## B3VMW0 Lactotransferrin in Homo sapiens

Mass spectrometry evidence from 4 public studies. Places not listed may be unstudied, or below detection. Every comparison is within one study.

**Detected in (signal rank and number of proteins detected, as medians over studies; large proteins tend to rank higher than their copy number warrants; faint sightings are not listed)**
• salivary gland stone: no. 38 of 260 (1 study)
• breast milk: no. 160 of 460 (1 study)
• intervertebral disc (Homo sapiens with Mycobacterium tuberculosis): no. 620 of 1400 (1 study)
• breast: no. 2600 of 7300 (1 study)